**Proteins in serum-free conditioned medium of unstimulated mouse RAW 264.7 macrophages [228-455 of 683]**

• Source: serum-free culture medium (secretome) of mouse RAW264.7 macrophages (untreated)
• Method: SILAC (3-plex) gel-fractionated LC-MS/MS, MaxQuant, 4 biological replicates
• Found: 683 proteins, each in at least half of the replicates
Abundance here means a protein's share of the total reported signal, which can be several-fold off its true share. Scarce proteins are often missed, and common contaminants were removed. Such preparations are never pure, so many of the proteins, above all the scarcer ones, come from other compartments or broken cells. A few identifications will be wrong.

Stip1 [Q60864]: 0.054%, annotated in: cytoplasm and nucleus; Uap1l1 [Q3TW96]: 0.054%; Eif2s1 [Q6ZWX6]: 0.054%, annotated in: cytoplasm and stress granule; Hint1 [P70349]: 0.053%, annotated in: cytoplasm and nucleus; Gm2a [Q60648]: 0.053%, annotated in: lysosome; Eif2s3x [Q9Z0N1]: 0.052%, annotated in: cytoplasm and cytosol; Arpc3 [Q9JM76]: 0.052%, annotated in: cytoplasm and cytoskeleton; Psmb2 [Q9R1P3]: 0.052%, seen in 3 of 4, annotated in: cytoplasm and nucleus; Kpnb1 [P70168]: 0.052%, annotated in: cytoplasm and nucleus; Rbbp4 [Q60972]: 0.05%, annotated in: nucleus and chromosome; Ywhaq [P68254]: 0.05%, annotated in: cytoplasm; Hsp90b1 [P08113]: 0.05%, seen in 2 of 4, annotated in: endoplasmic reticulum and sarcoplasmic reticulum lumen; Psmb5 [O55234]: 0.05%, annotated in: cytoplasm and nucleus; Eef1b [O70251]: 0.05%; Parp14 [Q2EMV9]: 0.05%, seen in 2 of 4, annotated in: nucleus and cytoplasm; Pebp1 [P70296]: 0.05%, annotated in: cytoplasm; Efhd2 [Q9D8Y0]: 0.049%, annotated in: membrane raft; Rpl13 [P47963]: 0.049%, annotated in: cytoplasm; Anpep [P97449]: 0.049%, annotated in: cell membrane.
Blvrb [Q923D2]: 0.049%, annotated in: cytoplasm; Npc2 [Q9Z0J0]: 0.048%, seen in 2 of 4, annotated in: secreted and endoplasmic reticulum; Park7 [Q99LX0]: 0.048%, annotated in: cell membrane and cytoplasm; Rars1 [Q9D0I9]: 0.048%, annotated in: cytoplasm and cytosol; Qsox1 [Q8BND5]: 0.048%, annotated in: Golgi and secreted; Sars1 [P26638]: 0.047%, annotated in: cytoplasm and nucleus; Psma3 [O70435]: 0.047%, annotated in: cytoplasm and nucleus; Srm [Q64674]: 0.047%; H1-2/H1-3/H1-4 [P15864]: 0.046%, seen in 3 of 4, annotated in: nucleus and chromosome; Ppt1 [O88531]: 0.046%, seen in 3 of 4, annotated in: lysosome and secreted; Rpl5 [P47962]: 0.046%, seen in 3 of 4, annotated in: cytoplasm and nucleus; Txnrd1 [Q9JMH6]: 0.045%, annotated in: cytoplasm; Ddx5 [Q61656]: 0.044%, annotated in: nucleus and nucleolus; Rpl18 [P35980]: 0.044%, annotated in: cytoplasm and cytosol; Vasp [P70460]: 0.044%, annotated in: cytoplasm and cytoskeleton; Capza2 [P47754]: 0.044%; Lamp2 [P17047]: 0.043%, annotated in: lysosome and endosome membrane; Nudc [O35685]: 0.043%, annotated in: cytoplasm and cytoskeleton; Naca [P70670]: 0.043%, annotated in: cytoplasm and nucleus.
Igsf8 [Q8R366]: 0.042%, annotated in: cell membrane; Pdia6 [Q922R8]: 0.042%, annotated in: endoplasmic reticulum and cell membrane; Rpl7 [P14148]: 0.042%, annotated in: cytoplasm; Snd1 [Q78PY7]: 0.041%, annotated in: cytoplasm and nucleus; Rad23b [P54728]: 0.041%, seen in 3 of 4, annotated in: nucleus and cytoplasm; FRRS1 [Q8K385]: 0.041%, seen in 3 of 4, annotated in: membrane; Hprt1 [P00493]: 0.041%, annotated in: cytoplasm; Adss2 [P46664]: 0.041%, seen in 3 of 4, annotated in: cytoplasm and mitochondrion; Psmb8 [P28063]: 0.041%, annotated in: cytoplasm and nucleus; Txnl1 [Q8CDN6]: 0.041%, annotated in: cytoplasm and nucleus; Fxyd2 [Q04646]: 0.04%, annotated in: membrane; Rps28 [P62858]: 0.04%, annotated in: cytoplasm and cytosol; Tnf [P06804]: 0.04%, seen in 2 of 4, annotated in: cell membrane and membrane; Cstb [Q62426]: 0.039%, seen in 3 of 4, annotated in: cytoplasm; Api5 [O35841]: 0.039%, seen in 3 of 4, annotated in: nucleus and cytoplasm; Rps6 [P62754]: 0.039%, annotated in: cytoplasm and nucleus; Syncrip [Q7TMK9]: 0.039%, annotated in: nucleus and nucleoplasm; Arf1/Arf3/Arf2 [P84078]: 0.038%, annotated in: Golgi and synapse; Hspe1 [Q64433]: 0.038%, annotated in: mitochondrion.
Psme2 [P97372]: 0.038%; Fus [P56959]: 0.037%, annotated in: nucleus; Arpc5 [Q9CPW4]: 0.037%, annotated in: cytoplasm and cytoskeleton; Snrpd2 [P62317]: 0.037%, seen in 3 of 4, annotated in: cytoplasm and cytosol; Snrpb/Snrpn [P27048]: 0.037%, annotated in: cytoplasm and cytosol; Sh3bgrl [Q9JJU8]: 0.037%, annotated in: cytoplasm and cytosol; Eif3l [Q8QZY1]: 0.037%, annotated in: cytoplasm; Ak2 [Q9WTP6]: 0.037%, annotated in: mitochondrion; Rac2 [Q05144]: 0.037%, seen in 3 of 4, annotated in: cytoplasm and membrane; Nampt [Q99KQ4]: 0.036%, annotated in: nucleus and cytoplasm; Adsl [P54822]: 0.036%; Fcer1g [P20491]: 0.035%, seen in 2 of 4, annotated in: cell membrane; Rpl8 [P62918]: 0.035%, seen in 3 of 4, annotated in: cytoplasm; Pld4 [Q8BG07]: 0.035%, seen in 2 of 4, annotated in: endoplasmic reticulum and Golgi; Nsfl1c [Q9CZ44]: 0.034%, annotated in: nucleus and Golgi; Psma2 [P49722]: 0.034%, annotated in: cytoplasm and nucleus; Gpx1 [P11352]: 0.034%, seen in 2 of 4, annotated in: cytoplasm and mitochondrion; Fermt3 [Q8K1B8]: 0.034%, annotated in: cell projection and podosome; Ybx1 [P62960]: 0.034%, annotated in: cytoplasm and nucleus.
Mfge8 [P21956]: 0.034%, seen in 2 of 4, annotated in: membrane and secreted; Hspd1 [P63038]: 0.034%, annotated in: mitochondrion; Hcls1 [P49710]: 0.033%, annotated in: mitochondrion; Tpt1 [P63028]: 0.033%, seen in 3 of 4, annotated in: cytoplasm; Rpl27 [P61358]: 0.033%, annotated in: cytoplasm and cytosol; Cd68 [P31996]: 0.033%, seen in 2 of 4, annotated in: endosome membrane and lysosome; Apex1 [P28352]: 0.032%, annotated in: nucleus and nucleolus; Ppid [Q9CR16]: 0.031%, annotated in: cytoplasm and nucleus; Psph [Q99LS3]: 0.031%, seen in 3 of 4, annotated in: cytoplasm and cytosol; Sdf4 [Q61112]: 0.031%, annotated in: Golgi; Arpc1b [Q9WV32]: 0.03%, annotated in: cytoplasm and cytoskeleton; Nrp2 [O35375]: 0.03%, seen in 2 of 4, annotated in: membrane; Impdh2 [P24547]: 0.03%, annotated in: cytoplasm and nucleus; Etf1 [Q8BWY3]: 0.03%, seen in 3 of 4, annotated in: cytoplasm; Rpl14 [Q9CR57]: 0.03%, annotated in: cytoplasm; Ahsa1 [Q8BK64]: 0.03%, annotated in: cytoplasm and cytosol; Calr [P14211]: 0.029%, seen in 2 of 4, annotated in: endoplasmic reticulum and cytoplasm; Acp1 [Q9D358]: 0.029%, annotated in: cytoplasm; Sumo2/Sumo3 [P61957]: 0.029%, seen in 3 of 4, annotated in: nucleus and pml body.
Psmd11 [Q8BG32]: 0.029%; Cotl1 [Q9CQI6]: 0.028%, annotated in: cytoplasm and cytoskeleton; Xpnpep1 [Q6P1B1]: 0.028%, annotated in: cytoplasm and cytosol; Akap13 [E9Q394]: 0.028%, seen in 2 of 4, annotated in: cytoplasm and cytosol; Ube2k [P61087]: 0.028%, annotated in: cytoplasm; Ganab [Q8BHN3]: 0.028%, seen in 3 of 4, annotated in: endoplasmic reticulum and Golgi; G3bp1 [P97855]: 0.027%, annotated in: cytoplasm and cytosol; Rab11b/Rab11a [P46638]: 0.027%, seen in 3 of 4, annotated in: recycling endosome membrane and cytoplasmic vesicle; Fn1 [P11276]: 0.027%, annotated in: secreted and extracellular space; Ppa1 [Q9D819]: 0.027%, annotated in: cytoplasm; Plbd2 [Q3TCN2]: 0.027%, seen in 2 of 4, annotated in: lysosome; Gars1 [Q9CZD3]: 0.026%, seen in 3 of 4, annotated in: cytoplasm and mitochondrion; Eif3b [Q8JZQ9]: 0.026%, annotated in: cytoplasm and stress granule; Psme1 [P97371]: 0.026%, seen in 3 of 4; Pnp [P23492]: 0.026%, seen in 3 of 4, annotated in: cytoplasm; Ccl9 [P51670]: 0.026%, annotated in: secreted; Snrpd1 [P62315]: 0.026%, annotated in: cytoplasm and cytosol; Ttn [A2ASS6]: 0.026%, seen in 3 of 4, annotated in: cytoplasm and nucleus; Snrpa [Q62189]: 0.025%, annotated in: nucleus.
Snrpe [P62305]: 0.025%, seen in 3 of 4, annotated in: cytoplasm and cytosol; Basp1 [Q91XV3]: 0.025%, annotated in: cell membrane and cell projection; Rps10 [P63325]: 0.024%, annotated in: cytoplasm and nucleus; Coro1c [Q9WUM4]: 0.024%, seen in 2 of 4, annotated in: cell membrane and cell projection; Hnrnpd [Q60668]: 0.024%, annotated in: nucleus and cytoplasm; Trim28 [Q62318]: 0.023%, annotated in: nucleus; Grb2 [Q60631]: 0.023%, annotated in: nucleus and cytoplasm; Eif6 [O55135]: 0.023%, seen in 3 of 4, annotated in: cytoplasm and nucleus; Mmp9 [P41245]: 0.023%, seen in 2 of 4, annotated in: secreted and extracellular space; Acly [Q91V92]: 0.023%, seen in 3 of 4, annotated in: cytoplasm and cytosol; Atp6v1a [P50516]: 0.023%, annotated in: cytoplasm and cytosol; Eif3i [Q9QZD9]: 0.023%, seen in 3 of 4, annotated in: cytoplasm; Pdcd6ip [Q9WU78]: 0.023%, annotated in: cytoplasm and cytosol; Yars1 [Q91WQ3]: 0.022%, annotated in: cytoplasm and nucleus; Eif3k [Q9DBZ5]: 0.022%, annotated in: nucleus and cytoplasm; Ola1 [Q9CZ30]: 0.022%, annotated in: cytoplasm and nucleus; Glo1 [Q9CPU0]: 0.022%; Gba1 [P17439]: 0.022%, seen in 3 of 4, annotated in: lysosome; Aprt [P08030]: 0.022%, annotated in: cytoplasm.
H2-T23 [P06339]: 0.022%, annotated in: membrane; Bcat1 [P24288]: 0.022%, annotated in: cytoplasm; Gpnmb [Q99P91]: 0.022%, annotated in: cell membrane and melanosome membrane; Septin11 [Q8C1B7]: 0.022%, annotated in: cytoplasm and cytoskeleton; Dcps [Q9DAR7]: 0.021%, seen in 3 of 4, annotated in: cytoplasm and nucleus; Arhgdib [Q61599]: 0.021%, seen in 2 of 4, annotated in: cytoplasm and cytosol; Hk3 [Q3TRM8]: 0.021%; Psmb3 [Q9R1P1]: 0.021%, seen in 3 of 4, annotated in: cytoplasm and nucleus; Lmnb1 [P14733]: 0.021%, seen in 2 of 4, annotated in: nucleus; Lasp1 [Q61792]: 0.02%, annotated in: cytoplasm and cell cortex; Rps21 [Q9CQR2]: 0.02%, seen in 3 of 4, annotated in: cytoplasm and cytosol; Ranbp1 [P34022]: 0.02%; Mat2a [Q3THS6]: 0.02%; Cyrib [Q921M7]: 0.02%, seen in 2 of 4, annotated in: membrane and mitochondrion; Rps3a [P97351]: 0.02%, seen in 3 of 4, annotated in: cytoplasm and nucleus; Rps12 [P63323]: 0.02%, seen in 2 of 4, annotated in: nucleus and nucleolus; Rab7a [P51150]: 0.02%, annotated in: cytoplasmic vesicle and phagosome membrane; Lgmn [O89017]: 0.02%, annotated in: lysosome; Cmpk1 [Q9DBP5]: 0.02%, annotated in: nucleus and cytoplasm.
Capza1 [P47753]: 0.019%, annotated in: cytoplasm and cytoskeleton; Ptpa [P58389]: 0.019%, annotated in: cytoplasm and nucleus; Ube2d3/Ube2d2b/Ube2d2 [P61079]: 0.019%, seen in 3 of 4, annotated in: cell membrane and endosome membrane; Elavl1 [P70372]: 0.019%, seen in 2 of 4, annotated in: cytoplasm and nucleus; Rpl7a [P12970]: 0.019%, annotated in: cytoplasm; Pld3 [O35405]: 0.018%, seen in 2 of 4, annotated in: endoplasmic reticulum and lysosome; Arcn1 [Q5XJY5]: 0.018%, seen in 2 of 4, annotated in: cytoplasm and Golgi; Rab1a/Rab1b [P62821]: 0.018%, seen in 3 of 4, annotated in: Golgi and endoplasmic reticulum; Prep [Q9QUR6]: 0.018%, seen in 3 of 4, annotated in: cytoplasm; Ppp2ca/Ppp2cb [P63330]: 0.018%, annotated in: cytoplasm and nucleus; Ahnak [E9Q616]: 0.018%, seen in 2 of 4; Otub1 [Q7TQI3]: 0.018%, annotated in: cytoplasm; Bub3 [Q9WVA3]: 0.018%, seen in 3 of 4, annotated in: nucleus and chromosome; Aars1 [Q8BGQ7]: 0.018%, annotated in: cytoplasm and nucleus; Fubp1 [Q91WJ8]: 0.018%, annotated in: nucleus; Ndrg1 [Q62433]: 0.017%, annotated in: cytoplasm and cytosol; Cycs [P62897]: 0.017%, annotated in: mitochondrion; Lamc1 [P02468]: 0.017%, seen in 2 of 4, annotated in: secreted and extracellular space; Gla [P51569]: 0.017%, seen in 2 of 4, annotated in: lysosome.
Lap3 [Q9CPY7]: 0.017%, annotated in: cytoplasm; Tpm4 [Q6IRU2]: 0.017%, seen in 3 of 4, annotated in: cytoplasm and cytoskeleton; Sarnp [Q9D1J3]: 0.017%, annotated in: nucleus; Rpl11 [Q9CXW4]: 0.017%, seen in 3 of 4, annotated in: nucleus and nucleolus; Elob [P62869]: 0.017%, annotated in: nucleus; Gart [Q64737]: 0.017%, seen in 3 of 4; Twf2 [Q9Z0P5]: 0.017%, seen in 3 of 4, annotated in: cytoplasm and cytoskeleton; Rbmxl1/Rbmx [Q91VM5]: 0.017%, annotated in: nucleus; Ppp1ca [P62137]: 0.017%, seen in 3 of 4, annotated in: cytoplasm and nucleus; Hgfac [Q9R098]: 0.017%, seen in 3 of 4, annotated in: secreted; Anxa2 [P07356]: 0.017%, annotated in: secreted and extracellular space; Eprs1 [Q8CGC7]: 0.016%, seen in 3 of 4, annotated in: cytoplasm and cytosol; Septin7 [O55131]: 0.016%, annotated in: cytoplasm and chromosome; Neu1 [O35657]: 0.016%, seen in 2 of 4, annotated in: lysosome and cell membrane; Ptbp1 [P17225]: 0.016%, seen in 2 of 4, annotated in: nucleus; Actn1 [Q7TPR4]: 0.016%, annotated in: cytoplasm and cytoskeleton; Marcksl1 [P28667]: 0.016%, annotated in: cytoplasm and cytoskeleton; H2-Q8/H2-Q7 [P14430]: 0.016%, seen in 3 of 4, annotated in: membrane; Impa1 [O55023]: 0.016%, annotated in: cytoplasm.
Hyou1 [Q9JKR6]: 0.016%, seen in 2 of 4, annotated in: endoplasmic reticulum; Rps23 [P62267]: 0.016%, seen in 2 of 4, annotated in: cytoplasm and cytosol; Hnrnpc [Q9Z204]: 0.016%, seen in 2 of 4, annotated in: nucleus; Gsr [P47791]: 0.016%, seen in 3 of 4, annotated in: mitochondrion and cytoplasm; Eif3g [Q9Z1D1]: 0.015%, seen in 2 of 4, annotated in: cytoplasm and nucleus; Rbm3 [O89086]: 0.015%, seen in 3 of 4, annotated in: nucleus and cytoplasm; Psmc1 [P62192]: 0.015%, seen in 3 of 4, annotated in: cytoplasm and nucleus; Prdx5 [P99029]: 0.015%, seen in 3 of 4, annotated in: mitochondrion and cytoplasm; Vps35 [Q9EQH3]: 0.015%, seen in 3 of 4, annotated in: cytoplasm and membrane; Ruvbl2 [Q9WTM5]: 0.015%, annotated in: nucleus and nucleoplasm; Scpep1 [Q920A5]: 0.015%, seen in 2 of 4, annotated in: secreted; Psmb7 [P70195]: 0.015%, seen in 3 of 4, annotated in: cytoplasm and nucleus; Clstn1 [Q9EPL2]: 0.015%, seen in 2 of 4, annotated in: postsynaptic cell membrane and endoplasmic reticulum; Tars1 [Q9D0R2]: 0.015%, annotated in: cytoplasm; Erp44 [Q9D1Q6]: 0.014%, seen in 3 of 4, annotated in: endoplasmic reticulum; Cd44 [P15379]: 0.014%, seen in 3 of 4, annotated in: cell membrane and cell projection; Ilf2 [Q9CXY6]: 0.014%, seen in 3 of 4, annotated in: nucleus and nucleolus; Cacybp [Q9CXW3]: 0.014%, annotated in: nucleus and cytoplasm; Psmc2 [P46471]: 0.014%, annotated in: cytoplasm.
Actl6a [Q9Z2N8]: 0.014%, seen in 3 of 4, annotated in: nucleus; Eif4e [P63073]: 0.014%, seen in 2 of 4, annotated in: cytoplasm and p-body; Uchl3/Uchl4 [Q9JKB1]: 0.014%, seen in 3 of 4, annotated in: cytoplasm; Mapk1 [P63085]: 0.014%, seen in 2 of 4, annotated in: cytoplasm and cytoskeleton; Sirpa [P97797]: 0.014%, seen in 3 of 4, annotated in: membrane; Blmh [Q8R016]: 0.014%, seen in 2 of 4, annotated in: cytoplasm and cytoplasmic granule; Strap [Q9Z1Z2]: 0.014%, seen in 2 of 4, annotated in: cytoplasm and nucleus; Psmb9 [P28076]: 0.013%, seen in 3 of 4, annotated in: cytoplasm and nucleus; Stmn2 [P55821]: 0.013%, annotated in: cytoplasm and perinuclear region; Slc2a1 [P17809]: 0.013%, seen in 2 of 4, annotated in: cell membrane and photoreceptor inner segment; Pepd [Q11136]: 0.013%, seen in 3 of 4; Pfas [Q5SUR0]: 0.013%, seen in 3 of 4, annotated in: cytoplasm; Rpl35a [O55142]: 0.013%, seen in 3 of 4, annotated in: cytoplasm; Glb1 [P23780]: 0.013%, seen in 3 of 4, annotated in: lysosome; Rnf213 [E9Q555]: 0.013%, seen in 2 of 4, annotated in: cytoplasm and cytosol; Lsm3 [P62311]: 0.013%, annotated in: nucleus; Pxdn [Q3UQ28]: 0.013%, seen in 2 of 4, annotated in: secreted and extracellular space; Ctbp1/Ctbp2 [O88712]: 0.013%, annotated in: cytoplasm and nucleus; Vcl [Q64727]: 0.013%, annotated in: cell membrane and cell junction.